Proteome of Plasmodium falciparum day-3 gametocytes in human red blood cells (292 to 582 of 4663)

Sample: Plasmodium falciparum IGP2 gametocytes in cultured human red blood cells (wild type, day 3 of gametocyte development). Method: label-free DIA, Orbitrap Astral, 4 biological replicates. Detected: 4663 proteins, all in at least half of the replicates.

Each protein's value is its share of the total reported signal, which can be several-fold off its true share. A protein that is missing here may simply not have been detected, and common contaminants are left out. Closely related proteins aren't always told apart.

Inner membrane complex protein 1g, putative (PF3D7_0525800): 780 ppm; Plasmodium RESA N-terminal domain-containing protein (PF3D7_0936600): 780 ppm; Serine/arginine-rich splicing factor 4 (PF3D7_1022400): 770 ppm; Elongation of fatty acids protein (PF3D7_0605900): 760 ppm; Ras-related protein Rab-2 (PF3D7_1231100): 750 ppm; protein-synthesizing GTPase (PF3D7_1410600): 750 ppm; Gametocyte surface protein P230 (PFS230): 750 ppm; Transformer-2 protein homolog beta, putative (PF3D7_1002400.1): 750 ppm; 40S ribosomal protein S29, putative (PF3D7_0705700): 740 ppm; Eukaryotic translation initiation factor 3 subunit D (PF3D7_1007900): 740 ppm; Nucleoside transporter 4 (PF3D7_0103200): 740 ppm; Heat shock protein 110 (PF3D7_0708800): 740 ppm; Ribosome associated membrane protein RAMP4, putative (PF3D7_0219400.1): 740 ppm; 60S ribosomal protein L26, putative (PF3D7_0312800): 730 ppm; Transmembrane 9 superfamily member (PF3D7_1021400): 730 ppm; Transmembrane emp24 domain-containing protein, putative (PF3D7_0422100): 730 ppm; Stomatin-like protein, putative (PF3D7_0318100): 720 ppm; RAP protein, putative (PF3D7_0516000): 720 ppm; Clustered-asparagine-rich protein (PF3D7_1236100): 720 ppm; Uncharacterized protein (PF3D7_0608600): 720 ppm; Protein SEY1 homolog (SEY1): 720 ppm; ATP synthase-associated protein, putative (PF3D7_1142800): 720 ppm; 60S ribosomal protein L21 (PF3D7_1426000): 720 ppm; Casein kinase II subunit beta (PF3D7_1342400): 720 ppm; Mitochondrial phosphate carrier protein (PF3D7_1202200): 720 ppm; Prodrug activation and resistance esterase (PF3D7_0709700): 710 ppm; Glideosome associated protein with multiple membrane spans 3 (PF3D7_1406800): 710 ppm; Uncharacterized protein (PF3D7_0501000): 710 ppm; Small nuclear ribonucleoprotein Sm D1 (PF3D7_1125500): 710 ppm; T-cell immunomodulatory protein homolog (PFE1445c): 700 ppm.
2-oxoisovalerate dehydrogenase subunit alpha (PF3D7_1312600): 700 ppm; Ras-related protein Rab-11A (PF3D7_1320600): 700 ppm; Eukaryotic translation initiation factor 3 subunit A (PF3D7_1212700): 700 ppm; Uncharacterized protein (PF3D7_0706500): 700 ppm; Vesicle-fusing ATPase (PF3D7_0303000): 700 ppm; Signal recognition particle receptor subunit beta (PF3D7_1246800): 700 ppm; V-type proton ATPase subunit G, putative (PF3D7_1323200): 700 ppm; Protein phosphatase PPM11, putative (PF3D7_1208900): 690 ppm; Long-chain-fatty-acid--CoA ligase (PF3D7_0525100): 690 ppm; Karyopherin beta (PF3D7_0524000): 690 ppm; aspartate carbamoyltransferase (PF3D7_1344800): 690 ppm; Signal recognition particle receptor subunit alpha, putative (PF3D7_1366600): 690 ppm; RNA helicase (PF3D7_0320800): 680 ppm; Thioredoxin 2 (TRX2): 680 ppm; Hsc70-interacting protein (PF3D7_0527500): 680 ppm; S-adenosylmethionine synthase (PF3D7_0922200): 680 ppm; Signal peptidase complex subunit 2 (SPC25): 680 ppm; Glycophorin-binding protein 130 (GBP130): 680 ppm; Male development gene 1 (PF3D7_1216500): 680 ppm; Parasite-infected erythrocyte surface protein (PF3D7_0103900): 670 ppm; Chloroquine resistance transporter (CRT): 670 ppm; Allantoicase, putative (PF3D7_1440500): 670 ppm; 40S ribosomal protein S21 (PF3D7_1144000): 670 ppm; eIF3h C-terminal domain-containing protein (PF3D7_1419700): 660 ppm; RuvB-like helicase (PF3D7_1362200): 660 ppm; 60S ribosomal protein L19 (PF3D7_0614500): 660 ppm; Rhoptry-associated protein 2 (PF3D7_0501600): 660 ppm; Eukaryotic translation initiation factor 3 subunit I (PF3D7_0716800): 660 ppm; DUF155 domain-containing protein (PF3D7_0819500): 660 ppm; CUGBP Elav-like family member 1 (PF3D7_1359400): 650 ppm.
Succinate dehydrogenase subunit 4, putative (PF3D7_1010300): 650 ppm; ER membrane protein complex subunit 7, putative (PF3D7_1310500): 650 ppm; Nucleolar protein 5, putative (PF3D7_1008800): 640 ppm; ADP-ribosylation factor 1 (ARF1): 640 ppm; Thioredoxin reductase (TRXR): 640 ppm; 20 kDa chaperonin (PF3D7_1333000): 640 ppm; Kelch protein K13 (PF3D7_1343700): 640 ppm; Transportin (PF3D7_0627700): 640 ppm; Vacuolar proton pump subunit B (PF3D7_0406100): 640 ppm; Acyl-CoA synthetase (PF3D7_1238800): 640 ppm; Glideosome-associated protein 40, putative (PF3D7_0515700): 630 ppm; Zinc finger protein, putative (PF3D7_0315600): 630 ppm; Hypoxanthine phosphoribosyltransferase (PF3D7_1012400): 630 ppm; Allantoicase domain-containing protein (PF3D7_0729100): 630 ppm; Trailer hitch homolog, putative (PF3D7_1474900): 630 ppm; GrpE protein homolog (PF3D7_1124700): 630 ppm; Signal peptidase complex catalytic subunit SEC11 (SEC11): 630 ppm; Centrin-3 (PF3D7_1027700.2): 630 ppm; carnosine N-methyltransferase (PF3D7_0309300): 620 ppm; Centrin-2 (PF3D7_1446600): 620 ppm; Transcription elongation factor SPT5, putative (PF3D7_0610900): 620 ppm; PhIL1 interacting protein PIP1 (PF3D7_1355600): 620 ppm; Uncharacterized protein (PF3D7_1013300): 610 ppm; Uncharacterized protein (PF3D7_1410700): 610 ppm; 40S ribosomal protein S27 (PF3D7_1308300): 610 ppm; Small nuclear ribonucleoprotein Sm D2 (PF3D7_0218500): 610 ppm; RNA-binding protein, putative (PF3D7_1110400): 610 ppm; Uncharacterized protein (PF3D7_1227600): 610 ppm; Small heat shock protein, putative (PF3D7_1304500): 610 ppm; Early transcribed membrane protein 2 (PF3D7_0202500): 610 ppm.
Sperm-specific protein Don juan (PF3D7_1413200): 610 ppm; Heptatricopeptide repeat and RAP domain-containing protein, putative (PF3D7_0105200): 610 ppm; 60S ribosomal protein L31 (PF3D7_0503800): 610 ppm; Uncharacterized protein (PF3D7_0811600): 600 ppm; 40S ribosomal protein S28e, putative (PF3D7_1461300): 600 ppm; Replication factor C subunit 3, putative (PF3D7_1463200): 600 ppm; Sm protein B (PF3D7_1414800): 600 ppm; SWIB/MDM2 domain-containing protein (PF3D7_0518200): 600 ppm; Eukaryotic translation initiation factor 3 subunit G (PF3D7_0815600): 600 ppm; Small nuclear ribonucleoprotein G (PF3D7_0822300): 590 ppm; Eukaryotic translation initiation factor 3 subunit F, putative (PF3D7_0918300): 590 ppm; Coatomer subunit gamma (PF3D7_1145100): 590 ppm; Importin subunit alpha (PF3D7_0812400): 590 ppm; Histone RNA hairpin-binding protein, putative (PF3D7_0519000): 580 ppm; SAC3 domain-containing protein, putative (PF3D7_0602600): 580 ppm; Elongation factor 1-gamma, putative (PF3D7_1338300): 580 ppm; Pre-mRNA-processing-splicing factor 8, putative (PF3D7_0405400): 580 ppm; NE-rich protein (PF3D7_0723800): 580 ppm; Golgi protein 2 (PF3D7_1123500): 580 ppm; ER membrane protein complex subunit 2 (PF3D7_1410000): 570 ppm; Guanine nucleotide-exchange factor SEC12 (PF3D7_1116400): 570 ppm; ER membrane protein complex subunit 3 (PF3D7_1360200): 570 ppm; UVB-resistance protein UVR8 homologue (PF3D7_1137400): 570 ppm; DNA topoisomerase 2 (PF3D7_1433500): 570 ppm; N-acetyltransferase, GNAT family, putative (PF3D7_1437000): 570 ppm; Translation-enhancing factor (PF3D7_0202400): 570 ppm; V-type proton ATPase 21 kDa proteolipid subunit, putative (PF3D7_1354400): 570 ppm; 60S ribosomal protein L7ae/L30e, putative (PF3D7_0419800): 560 ppm; AP2 domain transcription factor AP2-FG, putative (PF3D7_1317200): 560 ppm; Uncharacterized protein (PF3D7_0721100): 560 ppm.
Uncharacterized protein (PF3D7_0927100): 560 ppm; Signal peptidase complex subunit 3 (PF3D7_0904400): 560 ppm; Phospholipid or glycerol acyltransferase, putative (PF3D7_0914200): 560 ppm; Glycerol-3-phosphate dehydrogenase (PF3D7_0306400): 560 ppm; ER membrane protein complex subunit 10 (PF3D7_0208800): 560 ppm; Ring-exported protein 2 (PF3D7_0936000): 560 ppm; Vacuole membrane protein 1, putative (PF3D7_1474600): 550 ppm; Mitochondrial import inner membrane translocase subunit (PF3D7_1368600): 550 ppm; ER lumen protein-retaining receptor (ERD2): 550 ppm; Large ribosomal subunit protein P2 (MAL3P3.19): 540 ppm; Uncharacterized protein (PF3D7_0611800): 540 ppm; Ring-infected erythrocyte surface antigen (PF3D7_0102200): 540 ppm; Centrin-1 (PF3D7_0107000.1): 540 ppm; Kinetochore protein NDC80 (PF3D7_0616200): 540 ppm; PHAX domain-containing protein, putative (PF3D7_1021900): 540 ppm; Uncharacterized protein (PF3D7_1036900): 540 ppm; 3-methyl-2-oxobutanoate dehydrogenase (2-methylpropanoyl-transferring) (PF3D7_0504600): 540 ppm; Calmodulin (CAM): 530 ppm; Succinyl-CoA ligase, putative (PF3D7_1437700): 530 ppm; Secreted ookinete protein, putative (PF3D7_0108700): 530 ppm; Thioredoxin-like protein, putative (PF3D7_1419200): 530 ppm; Membrane associated histidine-rich protein 2 (PF3D7_1353200): 530 ppm; ATP synthase-associated protein, putative (PF3D7_0825400): 530 ppm; AAA family ATPase, putative (PF3D7_0407900): 530 ppm; Eukaryotic translation initiation factor 2 subunit beta (PF3D7_1010600): 520 ppm; Kelch domain-containing protein, putative (PF3D7_1468100): 520 ppm; H/ACA ribonucleoprotein complex subunit (PF3D7_1309500): 520 ppm; ATP synthase subunit O, mitochondrial, putative (PF3D7_1310000): 520 ppm; Aspartyl protease (PF3D7_1025300): 520 ppm; V-type proton ATPase subunit E, putative (PF3D7_0934500): 520 ppm.
Mitochondrial-processing peptidase subunit alpha, putative (PF3D7_0523100): 520 ppm; RNA-binding protein, putative (PF3D7_1330800): 510 ppm; ATP-dependent protease subunit ClpQ (PF3D7_1230400): 510 ppm; Phospholipid-transporting ATPase, putative (PF3D7_1223400): 510 ppm; Early transcribed membrane protein 10.1 (PF3D7_1001500): 510 ppm; V-type proton ATPase catalytic subunit A (vapA): 510 ppm; Serine/threonine protein phosphatase UIS2, putative (PF3D7_1464600): 500 ppm; ATP synthase F0 subunit d-like protein, putative (PF3D7_0311800): 500 ppm; PF3D7_0904700: 500 ppm; Chaperone protein ClpB1 (PF3D7_0816600): 500 ppm; Skeleton-binding protein 1 (PF3D7_0501300): 500 ppm; Sortilin (PF3D7_1451800): 500 ppm; Single-stranded DNA-binding protein, putative (PF3D7_0520400): 490 ppm; RNA helicase (PF3D7_0422700): 490 ppm; Isocitrate dehydrogenase [NADP] (PF3D7_1345700): 490 ppm; Histidine triad nucleotide-binding protein 1 (PF3D7_0817500): 490 ppm; AP complex subunit beta (PF3D7_0528100): 490 ppm; Ras-related protein Rab-11B (PF3D7_1340700): 490 ppm; Zinc finger protein, putative (PF3D7_1468900): 490 ppm; Protein FAM136A (PF3D7_0213700): 490 ppm; Eukaryotic translation initiation factor 3 subunit M (PF3D7_0418200): 490 ppm; ER membrane protein complex subunit 4 (PF3D7_1435400): 480 ppm; Inorganic anion exchanger, inorganic anion antiporter (PF3D7_1471200): 480 ppm; Dihydroorotate dehydrogenase (quinone), mitochondrial (PFF0160c): 480 ppm; Proliferation-associated protein 2g4, putative (PF3D7_1428300): 480 ppm; Malate:quinone oxidoreductase (PF3D7_0616800): 480 ppm; Oxidoreductase, short-chain dehydrogenase family, putative (PF3D7_0626100): 480 ppm; Uncharacterized protein (PF3D7_1319800): 480 ppm; SUN domain-containing protein, putative (PF3D7_1215100): 480 ppm; Kinetochore protein SPC25 (PF3D7_1345900): 480 ppm.
GTP cyclohydrolase 1 (PF3D7_1224000): 480 ppm; U3 small nucleolar RNA-associated protein 20 domain-containing protein (PF3D7_1208100): 480 ppm; Gamete egress and sporozoite traversal protein, putative (PF3D7_1449000): 470 ppm; L-lactate dehydrogenase (PF3D7_1324900): 470 ppm; Erythrocyte membrane-associated antigen (PF3D7_0703500): 470 ppm; Uncharacterized protein (PF3D7_0109950): 470 ppm; Deoxyribose-phosphate aldolase, putative (PF3D7_1021600): 470 ppm; Tubulin gamma chain (PF3D7_0803700): 470 ppm; Actin-2 (ACT2): 470 ppm; Proteasome subunit alpha type (PF3D7_1353900): 470 ppm; Cytochrome c oxidase subunit ApiCOX25, putative (PF3D7_1465000): 460 ppm; Ubiquitin-like protein, putative (PF3D7_0922100): 460 ppm; Uncharacterized protein (PF3D7_1476500): 460 ppm; Nascent polypeptide-associated complex subunit beta (PF3D7_1426100): 460 ppm; Uncharacterized protein (PF3D7_0821400): 450 ppm; Eukaryotic translation initiation factor 5B (PF3D7_0607000): 450 ppm; Kinesin-13, putative (PF3D7_1245100): 450 ppm; Ankyrin-repeat protein, putative (PF3D7_1313900): 450 ppm; ABC transporter G family member 2 (PF3D7_1426500): 450 ppm; Phosphatase 2A regulatory subunit-related protein, putative (PF3D7_1356400): 450 ppm; Replication protein A1, small (PF3D7_0904800): 450 ppm; Syntaxin, Qa-SNARE family (PF3D7_1104100): 450 ppm; Replication factor C subunit 2, putative (PF3D7_0218000): 440 ppm; DNA-directed RNA polymerase II subunit RPB3, putative (PF3D7_0923000): 440 ppm; Pre-mRNA-processing factor 19 (PF3D7_0308600): 440 ppm; Histone H2A (PF3D7_0617800): 440 ppm; Nuclear protein localization protein 4, putative (PF3D7_0507700): 440 ppm; Uncharacterized protein (PF3D7_1427400.2): 440 ppm; Phosphatidate cytidylyltransferase (PF3D7_1409900): 440 ppm; Uncharacterized protein (PF3D7_0911200): 440 ppm.
Bromodomain protein 1 (PF3D7_1033700): 440 ppm; peptidylprolyl isomerase (PF3D7_0812500): 440 ppm; Zinc finger protein, putative (PF3D7_0927200): 440 ppm; Acidic leucine-rich nuclear phosphoprotein 32-related protein (PF14_0257): 440 ppm; Coatomer alpha subunit, putative (PF3D7_0606700): 430 ppm; Uncharacterized protein (PF3D7_1322800): 430 ppm; Stripes inner membrane complex protein, putative (PF3D7_0510300): 430 ppm; Splicing factor 3B subunit 3, putative (PF3D7_1234800): 430 ppm; Pfmc-2TM Maurer's cleft two transmembrane protein (PF3D7_1039700): 430 ppm; Nucleolar GTP-binding protein 1 (PF3D7_0612900): 430 ppm; ABC1 family, putative (PF3D7_0810200): 430 ppm; Alpha/beta hydrolase (PF3D7_1306200): 430 ppm; Protein CAF40, putative (PF3D7_0507600): 420 ppm; Myosin-A (MyoA): 420 ppm; ATP synthase subunit gamma (PF3D7_1311300): 420 ppm; Lysine-rich membrane-associated PHISTb protein (PF3D7_0532400): 420 ppm; CDT1-like protein, putative (PF3D7_1343300): 420 ppm; NYN domain-containing protein, putative (PF3D7_0406500): 420 ppm; RNA helicase (PF3D7_0518500): 420 ppm; Uncharacterized protein (PF3D7_0522100): 420 ppm; Calponin homology domain-containing protein, putative (PF3D7_1447800): 420 ppm; Dynamin N-terminal domain-containing protein (PF3D7_0821000): 420 ppm; Inner membrane complex protein (PF3D7_1345600): 420 ppm; Mitochondrial import receptor subunit TOM22, putative (PF3D7_0524700): 420 ppm; Uncharacterized protein (PF3D7_1147300): 420 ppm; Protein RER1 (PF3D7_0903100): 410 ppm; Tetratricopeptide repeat protein, putative (PF3D7_1205600): 410 ppm; Putative amino acid transporter AAT1 (AAT1): 410 ppm; Uncharacterized protein (PF3D7_0420600): 410 ppm; Replication factor C subunit 1 (PF3D7_0219600): 410 ppm.
Heterochromatin protein 1 (PF3D7_1220900): 410 ppm; Probable ATP-dependent 6-phosphofructokinase (PF3D7_0915400): 410 ppm; Plasmepsin V (PMV): 410 ppm; Metacaspase-3 (MCA3): 410 ppm; Transporter, putative (PF3D7_0305300): 410 ppm; Eukaryotic translation initiation factor 2-alpha kinase 2 (eIK2): 410 ppm; EMP1-trafficking protein (PF3D7_0730900): 410 ppm; E3 ubiquitin-protein ligase CHIP (PF3D7_0707700): 410 ppm; Chromatin remodeling protein (PF3D7_1104200): 400 ppm; Triose phosphate transporter (PF3D7_0508300): 400 ppm; Calmodulin (PF3D7_1246400): 400 ppm; Uncharacterized protein (PF3D7_1475100): 400 ppm; Casein kinase II subunit beta (PF3D7_1103700): 400 ppm; Phospholipid/glycerol acyltransferase domain-containing protein (PF3D7_1447700): 400 ppm; WD repeat-containing protein (PF3D7_0606600): 400 ppm; Eukaryotic translation initiation factor 4E, putative (PF3D7_0111800): 400 ppm; Phosphoinositide phosphatase SAC1 (PF3D7_1354200): 400 ppm; Uncharacterized protein (PF3D7_0625700): 390 ppm; CCT-beta (PF3D7_0306800): 390 ppm; Protein phosphatase, putative (PF3D7_1127000): 390 ppm; Falcipain-3 (FP3): 390 ppm; LSM3: 390 ppm; Multiprotein-bridging factor 1, putative (PF3D7_1128200): 390 ppm; Elongation factor 1-beta (PF3D7_0913200): 390 ppm; Phosphoglycerate mutase (PF3D7_1120100): 390 ppm; Protein kinase domain-containing protein (PF3D7_1321100): 390 ppm; Uncharacterized protein (PF3D7_1460500): 390 ppm; Falcipain-1 (FP1): 390 ppm; Cytochrome b-c1 complex subunit 7, putative (PF3D7_1012300): 390 ppm; Pre-mRNA-splicing factor 38B, putative (PF3D7_1407300): 390 ppm.
CCR4-NOT transcription complex subunit 1, putative (PF3D7_1103800): 390 ppm; Uncharacterized protein (PF3D7_0205600): 380 ppm; Nuclear polyadenylated RNA-binding protein NAB2, putative (PF3D7_0623100): 380 ppm; Uncharacterized protein (PF3D7_1474000): 380 ppm; DnaJ protein, putative (PF3D7_0523400): 380 ppm; Inner membrane complex sub-compartment protein 3 (PF3D7_1460600): 380 ppm; V-type proton ATPase subunit C (PF3D7_0106100): 380 ppm; AP2 domain transcription factor AP2-I (PF3D7_1007700): 380 ppm; Uncharacterized protein (PF3D7_1456300): 380 ppm; Sorting assembly machinery 50 kDa subunit, putative (PF3D7_0608310): 380 ppm; PF3D7_1127600: 380 ppm; Nucleoporin NUP313, putative (PF3D7_1446500): 380 ppm; RNA-binding protein, putative (PF3D7_1022000): 380 ppm; SAP domain-containing protein, putative (PF3D7_0912500): 370 ppm; Splicing factor U2AF large subunit, putative (PF3D7_1468800): 370 ppm; HSP90 co-chaperone p23 (PF3D7_1453700): 370 ppm; Replication factor C subunit 5, putative (PF3D7_1111100): 370 ppm; Uncharacterized protein (PF3D7_1133900): 370 ppm; AAA family ATPase, putative (PF3D7_0707400): 370 ppm; Pre-mRNA-processing ATP-dependent RNA helicase PRP5, putative (PF3D7_0508700): 370 ppm; Early transcribed membrane protein 14.1 (PF3D7_1401400): 370 ppm.